Glu-Gly

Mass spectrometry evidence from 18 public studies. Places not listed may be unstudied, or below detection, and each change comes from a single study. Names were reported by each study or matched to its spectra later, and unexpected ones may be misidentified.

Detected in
- blood serum (Homo sapiens) — 2 studies
- cultured cells (Komagataella phaffii) — 2 studies
- retina (Mus musculus) — 2 studies
- whole plant (Arabidopsis thaliana) — 1 study
- cultured cells (Eggerthella lenta) — 1 study
- cultured cells (Fusobacterium nucleatum) — 1 study
- PLC cells (Homo sapiens) — 1 study
- A549 cells (Homo sapiens) — 1 study
- small intestinal content (Mus musculus) — 1 study
- liver (Mus musculus) — 1 study
- feces (Mus musculus) — 1 study
- cerebral cortex (Mus musculus) — 1 study
- CD8+ T cells (Mus musculus) — 1 study
- infected red blood cells (Plasmodium falciparum with Homo sapiens) — 1 study
- blood serum (Rattus norvegicus) — 1 study
- cultured cells (Saccharomyces cerevisiae) — 1 study

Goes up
- doxycycline (endogenous NRF2 knockdown, full-length NRF2 rescue) vs no doxycycline, in human A549 lung cancer cells with doxycycline-inducible NRF2 shRNA and shRNA-resistant full-length NRF2: 3.1-fold (n=4)

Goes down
- G6pd knockout vs G6pd control, in activated splenic naive CD8+ T cells from male C57BL/6J mice, cultured with anti-CD3, anti-CD28 and IL-2 for 24 h: 23-fold (n=3)
- high-cellulose purified diet with 1.9% inulin vs low-fiber purified diet, both with anti-PD-1, in feces of female C57BL/6J mice bearing subcutaneous tumors: 2.1-fold (n=6)
- high-cellulose purified diet with 8% inulin vs low-fiber purified diet, both with anti-PD-1, in feces of female C57BL/6J mice bearing subcutaneous tumors: 4-fold (n=6)
- indolmycin vs untreated, 88 h after drug administration (second cycle, 44 hpi), in P. falciparum 3D7-infected human erythrocyte cultures: 1.6-fold (n=3)